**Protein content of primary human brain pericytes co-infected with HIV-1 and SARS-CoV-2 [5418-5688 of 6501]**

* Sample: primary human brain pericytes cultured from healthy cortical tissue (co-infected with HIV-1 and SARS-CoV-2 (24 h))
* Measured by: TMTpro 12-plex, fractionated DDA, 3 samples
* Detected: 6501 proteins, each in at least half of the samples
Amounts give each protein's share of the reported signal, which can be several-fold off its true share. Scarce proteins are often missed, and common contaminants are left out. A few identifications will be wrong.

tRNA (guanine(10)-N(2))-methyltransferase TRMT11 (TRMT11): 5.6 ppm; Inactive rhomboid protein 2 (RHBDF2): 5.6 ppm; Myosin-2 (MYH2): 5.6 ppm; Lysosomal-associated transmembrane protein 4A (LAPTM4A): 5.6 ppm; Ribonuclease P/MRP protein subunit POP5 (POP5): 5.6 ppm; StAR-related lipid transfer protein 5 (STARD5): 5.6 ppm; Serine/threonine-protein kinase PAK 1 (PAK1): 5.6 ppm; Condensin-2 complex subunit H2 (NCAPH2): 5.5 ppm; Tudor-interacting repair regulator protein (NUDT16L1): 5.5 ppm.
Inhibitor of growth protein 2 (ING2): 5.5 ppm; Endoribonuclease Dicer (DICER1): 5.5 ppm; Glucoside xylosyltransferase 1 (GXYLT1): 5.5 ppm; Methyl-CpG-binding domain protein 3 (MBD3): 5.5 ppm; Mothers against decapentaplegic homolog 3 (SMAD3): 5.5 ppm; Protein capicua homolog (CIC): 5.5 ppm; Ras GTPase-activating-like protein IQGAP3 (IQGAP3): 5.5 ppm; Exostosin-like 2 (EXTL2): 5.5 ppm; Cdc42 effector protein 3 (CDC42EP3): 5.5 ppm.
Peroxisome assembly protein 12 (PEX12): 5.5 ppm; Carbohydrate sulfotransferase 14 (CHST14): 5.5 ppm; Interferon-induced transmembrane protein 1 (IFITM1): 5.5 ppm; Macrophage-stimulating protein receptor (MST1R): 5.5 ppm; Apolipoprotein L1 (APOL1): 5.5 ppm; E3 ubiquitin-protein ligase Praja-2 (PJA2): 5.5 ppm; Nonsense-mediated mRNA decay factor SMG5 (SMG5): 5.5 ppm; Fructosamine-3-kinase (FN3K): 5.5 ppm; Atrophin-1 (ATN1): 5.5 ppm.
Protein phosphatase PTC7 homolog (PPTC7): 5.4 ppm; Retinoic acid receptor RXR-beta (RXRB): 5.4 ppm; Creatine kinase U-type, mitochondrial (CKMT1A): 5.4 ppm; WD repeat-containing protein 54 (WDR54): 5.4 ppm; Beta-actin-like protein 2 (ACTBL2): 5.4 ppm; Glutathione S-transferase Mu 4 (GSTM4): 5.4 ppm; Catenin alpha-2 (CTNNA2): 5.4 ppm; Ran guanine nucleotide release factor (RANGRF): 5.4 ppm; PDZ and LIM domain protein 2 (PDLIM2): 5.4 ppm.
CD99 antigen-like protein 2 (CD99L2): 5.4 ppm; Zinc finger FYVE domain-containing protein 21 (ZFYVE21): 5.4 ppm; Spindle and centriole-associated protein 1 (SPICE1): 5.4 ppm; Probable ATP-dependent RNA helicase DDX28 (DDX28): 5.4 ppm; Zinc finger and BTB domain-containing protein 7A (ZBTB7A): 5.4 ppm; Protein UXT (UXT): 5.4 ppm; Choline/ethanolamine kinase (CHKB): 5.3 ppm; Tubulin alpha-8 chain (TUBA8): 5.3 ppm; CCR4-NOT transcription complex subunit 11 (CNOT11): 5.3 ppm.
Galectin-9 (LGALS9): 5.3 ppm; Steryl-sulfatase (STS): 5.3 ppm; Mediator of RNA polymerase II transcription subunit 12 (MED12): 5.3 ppm; Serine racemase (SRR): 5.3 ppm; Next to BRCA1 gene 1 protein (NBR1): 5.3 ppm; Transmembrane protein 161B (TMEM161B): 5.3 ppm; Tyrosyl-DNA phosphodiesterase 1 (TDP1): 5.3 ppm; Cdc42 effector protein 2 (CDC42EP2): 5.3 ppm; RISC-loading complex subunit TARBP2 (TARBP2): 5.3 ppm.
Probable helicase senataxin (SETX): 5.3 ppm; Protein phosphatase 1L (PPM1L): 5.2 ppm; Ras-responsive element-binding protein 1 (RREB1): 5.2 ppm; Zinc finger protein with KRAB and SCAN domains 1 (ZKSCAN1): 5.2 ppm; Pre-mRNA-splicing factor 18 (PRPF18): 5.2 ppm; Centrosomal protein of 44 kDa (CEP44): 5.2 ppm; General transcription factor IIH subunit 2 (GTF2H2): 5.2 ppm; Seipin (BSCL2): 5.2 ppm; Histone acetyltransferase KAT8 (KAT8): 5.2 ppm.
HAUS augmin-like complex subunit 8 (HAUS8): 5.2 ppm; Echinoderm microtubule-associated protein-like 1 (EML1): 5.2 ppm; LINE-1 retrotransposable element ORF1 protein (L1RE1): 5.2 ppm; DNL-type zinc finger protein (DNLZ): 5.2 ppm; Ribonuclease P protein subunit p29 (POP4): 5.2 ppm; Smoothelin (SMTN): 5.2 ppm; Ubiquitin-like protein 7 (UBL7): 5.2 ppm; HAUS augmin-like complex subunit 1 (HAUS1): 5.2 ppm; Tumor necrosis factor receptor superfamily member 5 (CD40): 5.2 ppm.
Beta-1,4-galactosyltransferase 7 (B4GALT7): 5.2 ppm; Mediator of RNA polymerase II transcription subunit 24 (MED24): 5.2 ppm; ASNSD1 upstream open reading frame protein (ASDURF): 5.1 ppm; Vacuolar ATPase assembly protein VMA22 (VMA22): 5.1 ppm; DnaJ homolog subfamily C member 25 (DNAJC25): 5.1 ppm; Aprataxin and PNK-like factor (APLF): 5.1 ppm; Josephin-2 (JOSD2): 5.1 ppm; Ankyrin repeat domain-containing protein 13A (ANKRD13A): 5.1 ppm; Mitochondrial amidoxime reducing component 2 (MTARC2): 5.1 ppm.
Helicase SRCAP (SRCAP): 5.1 ppm; Uracil phosphoribosyltransferase homolog (UPRT): 5.1 ppm; RAF proto-oncogene serine/threonine-protein kinase (RAF1): 5.1 ppm; Transmembrane protein 209 (TMEM209): 5 ppm; Tropomodulin-2 (TMOD2): 5 ppm; Uncharacterized protein C3orf38 (C3orf38): 5 ppm; NF-kappa-B-activating protein (NKAP): 5 ppm; MAP kinase-activating death domain protein (MADD): 5 ppm; Schlafen family member 11 (SLFN11): 5 ppm.
Transcription factor 20 (TCF20): 5 ppm; Cyclin-dependent kinase 16 (CDK16): 5 ppm; BAG family molecular chaperone regulator 1 (BAG1): 5 ppm; Overexpressed in colon carcinoma 1 protein (OCC1): 5 ppm; WD repeat domain-containing protein 83 (WDR83): 5 ppm; GTP-binding protein 2 (GTPBP2): 5 ppm; E3 ubiquitin-protein ligase RNF149 (RNF149): 5 ppm; Leptin receptor gene-related protein (LEPROT): 5 ppm; Acyl-CoA:lysophosphatidylglycerol acyltransferase 1 (LPGAT1): 5 ppm.
Muskelin (MKLN1): 5 ppm; Monoacylglycerol lipase ABHD6 (ABHD6): 5 ppm; Complement C1s subcomponent (C1S): 5 ppm; WD repeat-containing protein 47 (WDR47): 4.9 ppm; Tyrosine-protein kinase ABL1 (ABL1): 4.9 ppm; Proto-oncogene c-Rel (REL): 4.9 ppm; Breast cancer anti-estrogen resistance protein 3 (BCAR3): 4.9 ppm; Menin (MEN1): 4.9 ppm; U3 small nucleolar RNA-associated protein 14 homolog C (UTP14C): 4.9 ppm.
Serine/threonine-protein kinase tousled-like 2 (TLK2): 4.9 ppm; Mothers against decapentaplegic homolog 2 (SMAD2): 4.9 ppm; Electron transfer flavoprotein regulatory factor 1 (ETFRF1): 4.9 ppm; TBC1 domain family member 1 (TBC1D1): 4.9 ppm; REST corepressor 1 (RCOR1): 4.9 ppm; Tetraspanin-13 (TSPAN13): 4.9 ppm; Solute carrier family 35 member E1 (SLC35E1): 4.9 ppm; Ubiquitin carboxyl-terminal hydrolase 22 (USP22): 4.9 ppm; Probable tRNA(His) guanylyltransferase (THG1L): 4.9 ppm.
Cytochrome c oxidase assembly factor 1 homolog (COA1): 4.9 ppm; Cocaine esterase (CES2): 4.9 ppm; tRNA methyltransferase 10 homolog A (TRMT10A): 4.9 ppm; Phosphatidylinositol-3,5-bisphosphate 3-phosphatase MTMR2 (MTMR2): 4.9 ppm; Gamma-tubulin complex component 4 (TUBGCP4): 4.9 ppm; SUN domain-containing ossification factor (SUCO): 4.9 ppm; Centrosomal protein 43 (CEP43): 4.9 ppm; Serine/threonine-protein kinase LMTK2 (LMTK2): 4.9 ppm; Myosin-7 (MYH7): 4.8 ppm.
Centrosomal protein CCDC61 (CCDC61): 4.8 ppm; Tumor necrosis factor-inducible gene 6 protein (TNFAIP6): 4.8 ppm; COMM domain-containing protein 6 (COMMD6): 4.8 ppm; Phosphatidylinositol-3,5-bisphosphate 3-phosphatase MTMR3 (MTMR3): 4.8 ppm; Zinc finger protein 358 (ZNF358): 4.8 ppm; Transcription factor 12 (TCF12): 4.8 ppm; Arf-GAP with Rho-GAP domain, ANK repeat and PH domain-containing protein 3 (ARAP3): 4.8 ppm; Actin-related protein 5 (ACTR5): 4.8 ppm; Protein FAM3A (FAM3A): 4.8 ppm.
Phosphatidylinositol 3-kinase regulatory subunit beta (PIK3R2): 4.8 ppm; Beta-taxilin (TXLNB): 4.8 ppm; Adhesion G protein-coupled receptor L2 (ADGRL2): 4.8 ppm; Transmembrane and ubiquitin-like domain-containing protein 2 (TMUB2): 4.7 ppm; E3 ubiquitin-protein ligase ARIH2 (ARIH2): 4.7 ppm; Dolichol kinase (DOLK): 4.7 ppm; Ubiquitin carboxyl-terminal hydrolase 36 (USP36): 4.7 ppm; Phenylalanine--tRNA ligase, mitochondrial (FARS2): 4.7 ppm; DNA-directed RNA polymerases I, II, and III subunit RPABC4 (POLR2K): 4.7 ppm.
Myotubularin (MTM1): 4.7 ppm; Ankyrin repeat domain-containing protein 50 (ANKRD50): 4.7 ppm; Myosin-11 (MYH11): 4.7 ppm; Protein TMED8 (TMED8): 4.7 ppm; Ribose-5-phosphate isomerase (RPIA): 4.7 ppm; Protein zer-1 homolog (ZER1): 4.7 ppm; Arylamine N-acetyltransferase 1 (NAT1): 4.7 ppm; ADP-ribosylation factor-like protein 15 (ARL15): 4.7 ppm; DNA polymerase delta subunit 3 (POLD3): 4.7 ppm.
Homeobox protein cut-like 2 (CUX2): 4.7 ppm; Protein YIPF2 (YIPF2): 4.7 ppm; G1/S-specific cyclin-D1 (CCND1): 4.7 ppm; Myosin light chain 1/3, skeletal muscle isoform (MYL1): 4.7 ppm; Leucine-rich repeat and calponin homology domain-containing protein 1 (LRCH1): 4.7 ppm; Receptor-type tyrosine-protein phosphatase S (PTPRS): 4.7 ppm; Leucine zipper putative tumor suppressor 2 (LZTS2): 4.7 ppm; GPI-anchor transamidase component PIGU (PIGU): 4.7 ppm; Zinc finger protein 800 (ZNF800): 4.7 ppm.
Ubiquitin carboxyl-terminal hydrolase 20 (USP20): 4.7 ppm; E3 ubiquitin-protein ligase UBR2 (UBR2): 4.6 ppm; Carbonic anhydrase 13 (CA13): 4.6 ppm; Aftiphilin (AFTPH): 4.6 ppm; DNA dC->dU-editing enzyme APOBEC-3C (APOBEC3C): 4.6 ppm; Ubiquitin-conjugating enzyme E2 B (UBE2B): 4.6 ppm; Cytoplasmic polyadenylation element-binding protein 4 (CPEB4): 4.6 ppm; Large neutral amino acids transporter small subunit 1 (SLC7A5): 4.6 ppm; Battenin (CLN3): 4.6 ppm.
E3 ubiquitin-protein ligase NEDD4-like (NEDD4L): 4.6 ppm; Small kinetochore-associated protein (KNSTRN): 4.6 ppm; Kinesin-like protein KIF1C (KIF1C): 4.6 ppm; Serine/threonine-protein kinase TAO2 (TAOK2): 4.6 ppm; Transcription intermediary factor 1-alpha (TRIM24): 4.6 ppm; Pleckstrin homology domain-containing family A member 6 (PLEKHA6): 4.6 ppm; Golgin subfamily A member 6-like protein 6 (GOLGA6L6): 4.6 ppm; Hsp90 co-chaperone Cdc37-like 1 (CDC37L1): 4.6 ppm; Queuine tRNA-ribosyltransferase accessory subunit 2 (QTRT2): 4.6 ppm.
Dual specificity tyrosine-phosphorylation-regulated kinase 1A (DYRK1A): 4.6 ppm; Centromere protein V (CENPV): 4.6 ppm; Protein FAN (NSMAF): 4.5 ppm; Peregrin (BRPF1): 4.5 ppm; HEAT repeat-containing protein 5A (HEATR5A): 4.5 ppm; Transmembrane protein 100 (TMEM100): 4.5 ppm; eEF1A lysine and N-terminal methyltransferase (METTL13): 4.5 ppm; All trans-polyprenyl-diphosphate synthase PDSS2 (PDSS2): 4.5 ppm; [F-actin]-monooxygenase MICAL2 (MICAL2): 4.5 ppm.
Phosphatidate cytidylyltransferase, mitochondrial (TAMM41): 4.5 ppm; Spectrin beta chain, non-erythrocytic 5 (SPTBN5): 4.5 ppm; Transcription regulator protein BACH1 (BACH1): 4.5 ppm; ATP-dependent RNA helicase DHX8 (DHX8): 4.5 ppm; Beta-1,3-glucosyltransferase (B3GLCT): 4.5 ppm; RNA-binding protein 4B (RBM4B): 4.5 ppm; Mediator of RNA polymerase II transcription subunit 30 (MED30): 4.5 ppm; Transmembrane protein 222 (TMEM222): 4.5 ppm; MAD2L1-binding protein (MAD2L1BP): 4.5 ppm.
Integrator complex subunit 8 (INTS8): 4.5 ppm; Tumor necrosis factor receptor superfamily member 10B (TNFRSF10B): 4.5 ppm; Tectonin beta-propeller repeat-containing protein 2 (TECPR2): 4.5 ppm; Nuclear receptor-binding protein 2 (NRBP2): 4.5 ppm; Amyloid beta precursor protein binding family B member 1 (APBB1): 4.5 ppm; GPI ethanolamine phosphate transferase 1 (PIGN): 4.5 ppm; E3 ubiquitin-protein ligase CBL (CBL): 4.5 ppm; NOP protein chaperone 1 (NOPCHAP1): 4.5 ppm; tRNA pseudouridine synthase Pus10 (PUS10): 4.5 ppm.
Tripartite motif-containing protein 14 (TRIM14): 4.4 ppm; Threonine--tRNA ligase 2, cytoplasmic (TARS3): 4.4 ppm; Actin filament-associated protein 1-like 1 (AFAP1L1): 4.4 ppm; Nuclear body protein SP140-like protein (SP140L): 4.4 ppm; Low density lipoprotein receptor adapter protein 1 (LDLRAP1): 4.4 ppm; Ras association domain-containing protein 1 (RASSF1): 4.4 ppm; B-cell CLL/lymphoma 7 protein family member B (BCL7B): 4.4 ppm; E3 ubiquitin-protein ligase Jade-2 (JADE2): 4.4 ppm; Rhomboid-related protein 4 (RHBDD1): 4.4 ppm.
Ganglioside-induced differentiation-associated protein 2 (GDAP2): 4.4 ppm; DGAT1/2-independent enzyme synthesizing storage lipids (TMEM68): 4.4 ppm; 1-phosphatidylinositol 3-phosphate 5-kinase (PIKFYVE): 4.4 ppm; Man(5)GlcNAc(2)-PP-dolichol translocation protein RFT1 (RFT1): 4.4 ppm; Kinesin-associated protein 3 (KIFAP3): 4.3 ppm; Metalloreductase STEAP4 (STEAP4): 4.3 ppm; Carboxypeptidase A4 (CPA4): 4.3 ppm; DNA excision repair protein ERCC-6 (ERCC6): 4.3 ppm; Serine/threonine-protein kinase 26 (STK26): 4.3 ppm.
Serine/threonine-protein kinase greatwall (MASTL): 4.3 ppm; Kinetochore-associated protein DSN1 homolog (DSN1): 4.3 ppm; Elongator complex protein 4 (ELP4): 4.3 ppm; Probable phospholipid-transporting ATPase IIB (ATP9B): 4.3 ppm; Rho guanine nucleotide exchange factor 11 (ARHGEF11): 4.3 ppm; Histone deacetylase complex subunit SAP30 (SAP30): 4.3 ppm; E3 ubiquitin-protein ligase HECTD3 (HECTD3): 4.3 ppm; TSC22 domain family protein 2 (TSC22D2): 4.3 ppm; Inactive histone-lysine N-methyltransferase 2E (KMT2E): 4.3 ppm.
Neurobeachin-like protein 1 (NBEAL1): 4.3 ppm; Actin-related protein 8 (ACTR8): 4.3 ppm; WD repeat-containing protein 53 (WDR53): 4.3 ppm; Zinc finger protein basonuclin-2 (BNC2): 4.3 ppm; Microtubule cross-linking factor 2 (MTCL2): 4.3 ppm; Serine/threonine-protein phosphatase 6 regulatory ankyrin repeat subunit C (ANKRD52): 4.3 ppm; Protein FAM234B (FAM234B): 4.3 ppm; Receptor-interacting serine/threonine-protein kinase 2 (RIPK2): 4.3 ppm; Kelch-like protein 22 (KLHL22): 4.2 ppm.
Coronin-2A (CORO2A): 4.2 ppm; Pseudouridylate synthase RPUSD2 (RPUSD2): 4.2 ppm; DNA dC->dU-editing enzyme APOBEC-3G (APOBEC3G): 4.2 ppm; Succinate-semialdehyde dehydrogenase, mitochondrial (ALDH5A1): 4.2 ppm; CREB-regulated transcription coactivator 3 (CRTC3): 4.2 ppm; Cullin-7 (CUL7): 4.2 ppm; Protein SPT2 homolog (SPTY2D1): 4.2 ppm; Syndecan-2 (SDC2): 4.2 ppm; HAUS augmin-like complex subunit 5 (HAUS5): 4.2 ppm.
GH3 domain-containing protein (GHDC): 4.2 ppm; Serine/threonine-protein kinase 32C (STK32C): 4.2 ppm; Zinc finger MYM-type protein 3 (ZMYM3): 4.2 ppm; CREB-binding protein (CREBBP): 4.2 ppm; E3 ubiquitin-protein ligase AMFR (AMFR): 4.2 ppm; Maestro heat-like repeat-containing protein family member 1 (MROH1): 4.2 ppm; Creatine kinase M-type (CKM): 4.1 ppm; BLOC-2 complex member HPS5 (HPS5): 4.1 ppm; Epsilon-sarcoglycan (SGCE): 4.1 ppm.
Torsin-3A (TOR3A): 4.1 ppm; SWI/SNF-related matrix-associated actin-dependent regulator of chromatin subfamily D member 1 (SMARCD1): 4.1 ppm; Laminin subunit alpha-1 (LAMA1): 4.1 ppm; Ryanodine receptor 3 (RYR3): 4.1 ppm; Protein Hook homolog 2 (HOOK2): 4.1 ppm; Nuclear receptor coactivator 6 (NCOA6): 4.1 ppm; Protein cereblon (CRBN): 4.1 ppm; Uronyl 2-sulfotransferase (UST): 4.1 ppm; Nuclear factor of activated T-cells 5 (NFAT5): 4.1 ppm.
Katanin p60 ATPase-containing subunit A1 (KATNA1): 4.1 ppm.